Title: Rattus norvegicus Rab22a (RAB22A, member RAS oncogene family)

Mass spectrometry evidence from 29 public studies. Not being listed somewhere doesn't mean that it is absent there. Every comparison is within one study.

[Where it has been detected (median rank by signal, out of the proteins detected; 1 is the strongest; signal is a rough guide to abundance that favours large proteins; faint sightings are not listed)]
• bone marrow mesenchymal stromal cells  rank 1300 of 7300 (1 study)
• biotube graft  rank 940 of 1600 (1 study)
• cerebral cortex  rank 1500 of 3900 (1 study)
• kidney tubules  rank 1900 of 5900 (1 study)
• glomerulus  rank 2000 of 6200 (1 study)
• R28 cells  rank 1900 of 4200 (1 study)
• INS-1E cells  rank 3500 of 10000 (1 study)
• heart left ventricle  rank 1900 of 2800 (1 study)
• oligodendrocyte precursor cells  rank 2100 of 3400 (1 study)
• cardiomyocytes  rank 2300 of 4000 (1 study)
• neurointermediate lobe of pituitary  rank 3300 of 7400 (2 studies, 2800 to 3700)
• heart  rank 2500 of 4400 (4 studies, 1400 to 3700)
• hippocampus  rank 3200 of 6800 (4 studies, 1600 to 4400)
• PC12 cells  rank 2300 of 3600 (1 study)
• cultured neuronal cells  rank 3100 of 6300 (1 study)
• neocortex  rank 2300 of 3300 (1 study)
• frontal cortex  rank 3000 of 4800 (1 study)
• left ventricle  rank 3200 of 5400 (1 study)
• NR8383 cells  rank 3500 of 6000 (1 study)
• right atrium  rank 3500 of 5700 (1 study)
• right ventricle  rank 3400 of 5300 (1 study)
• left atrium  rank 3600 of 5600 (1 study)
• spinal cord  rank 4200 of 6700 (2 studies, 3800 to 4500)

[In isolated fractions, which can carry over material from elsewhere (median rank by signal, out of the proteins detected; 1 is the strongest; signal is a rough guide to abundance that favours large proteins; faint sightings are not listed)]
• brain, synaptic vesicles  rank 530 of 3200 (1 study)
• L6 myoblasts, membranes  rank 1100 of 6200 (1 study)
• INS-1E cells, nucleus  rank 2600 of 9300 (1 study)

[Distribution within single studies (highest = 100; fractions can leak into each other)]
• fractions of INS-1E cells: nucleus 100, cytoplasm 93, whole 66, membranes 46

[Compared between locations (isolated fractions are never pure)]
• membrane fraction vs total lysate, in Rattus norvegicus INS-1E cells: 1.8× lower (n=3)